Sqor (Sulfide:quinone oxidoreductase, mitochondrial) in Rattus norvegicus [B0BMT9]

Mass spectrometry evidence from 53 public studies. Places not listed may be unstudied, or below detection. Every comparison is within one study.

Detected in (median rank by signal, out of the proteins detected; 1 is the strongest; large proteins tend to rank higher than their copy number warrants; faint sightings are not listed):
- colon  #160 of 1800 (1 study)
- spinal cord  #540 of 6700 (2 studies, 320 to 760)
- astrocytes  #380 of 2200 (2 studies, 100 to 670)
- lung  #720 of 7600 (2 studies, 460 to 1000)
- bone marrow mesenchymal stromal cells  #980 of 7300 (1 study)
- trigeminal ganglion  #850 of 4800 (1 study)
- NR8383 cells  #960 of 6000 (1 study)
- prostate  #840 of 3900 (1 study)
- cardiomyocyte-neuron co-culture  #690 of 2500 (1 study)
- liver  #860 of 3600 (8 studies, middle half 640 to 1700)
- biotube graft  #570 of 1600 (1 study)
- INS-1E cells  #1200 of 6300 (2 studies, 870 to 1600)
- cardiac fibroblasts  #840 of 2800 (1 study)
- glomerulus  #1300 of 6200 (1 study)
- primary hepatocytes  #840 of 2200 (1 study)
- kidney tubules  #1400 of 5900 (1 study)
- INS-1 cells  #1300 of 5000 (1 study)
- submandibular gland  #1300 of 4700 (1 study)
- testis  #1300 of 4400 (2 studies, 1000 to 1500)
- heart  #1400 of 4600 (5 studies, 1100 to 2800)
- neurointermediate lobe of pituitary  #1800 of 7000 (1 study)
- cochlea  #1100 of 2000 (1 study)
- heart left ventricle  #1400 of 3600 (2 studies, 1200 to 1600)
- kidney  #2000 of 7300 (3 studies, 1800 to 2200)
- cerebellar white matter  #1900 of 4900 (1 study)
- atrial cardiomyocytes  #2100 of 4400 (1 study)
- PC12 cells  #1900 of 3600 (1 study)
- cultured neuronal cells  #2600 of 6300 (1 study)
- hippocampus  #3100 of 8000 (3 studies, 3000 to 3800)
- cardiomyocytes  #1900 of 3000 (1 study)
- brain  #2600 of 5400 (2 studies, 1600 to 3500)
- cerebellum molecular layer  #2500 of 5100 (1 study)
- skeletal muscle  #2200 of 3400 (1 study)
- frontal cortex  #3200 of 5800 (2 studies)
- nucleus accumbens  #3200 of 5900 (2 studies, 2400 to 4000)

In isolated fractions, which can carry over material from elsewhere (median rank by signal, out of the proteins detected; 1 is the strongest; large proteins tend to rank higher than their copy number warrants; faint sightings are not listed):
- INS-1E cells, membranes  #630 of 9300 (1 study)
- liver, microsomes  #730 of 5400 (1 study)
- INS-1E cells, nucleus  #2000 of 9300 (1 study)

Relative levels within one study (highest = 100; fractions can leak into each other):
- lung 100, testis 62, kidney 42, skeletal muscle 31
- microvascular fragment spheroids 100, tumor cell spheroids 64, angiotumoroids 36
- fractions of INS-1E cells: membranes 100, whole 36, nucleus 29, cytoplasm 3

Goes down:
- angiotumoroids of primary rat breast tumor cells co-cultured with adipose-derived microvascular fragments in low-attachment culture vs spheroids of primary rat breast tumor cells grown in low-attachment culture; angiotumoroid (tumor cells plus microvascular fragments) vs tumor cell spheroid: 1.8× (n=4)
- angiotumoroids of primary rat breast tumor cells co-cultured with adipose-derived microvascular fragments in low-attachment culture vs spheroids of rat adipose-derived microvascular fragments grown in low-attachment culture; angiotumoroid (tumor cells plus microvascular fragments) vs microvascular fragment spheroid: 2.8× (n=4)
- primary cells from DMBA-induced mammary tumours of female Wistar rats, expanded in culture; 3D spheroid culture vs 2D monolayer culture: 1.6× (n=5)

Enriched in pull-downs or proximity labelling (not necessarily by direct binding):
- anti-HA pull-downs from rat INS-1E cells; catalytically inactive Tent5a M1 pull-down vs uninduced control pull-down: quantified only in Tent5a M1 (n=4)
- RFP-Trap pull-downs from neonatal rat ventricular myocytes; PDE2A2-mCherry pull-down vs mCherry alone: 2× (n=3)

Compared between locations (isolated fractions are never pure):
- Rattus norvegicus; C6 glioma cells vs astrocytes: 6.2× lower (n=11)
- Rattus norvegicus; cardiac fibroblasts vs cardiomyocytes: 4× higher (n=3)
- femoral bone tissue of rats; defect callus with scaffold vs contralateral bone, diabetic rats, 21 days: 1.6× lower (n=4)
- Rattus norvegicus INS-1E cells; cytoplasm vs total lysate: 15× lower (n=3)
- Rattus norvegicus INS-1E cells; membrane fraction vs total lysate: 2.3× higher (n=3)
- Rattus norvegicus; kidney vs liver: 3.1× lower (n=3)
- Rattus norvegicus; lung vs kidney: 2.2× higher (n=4)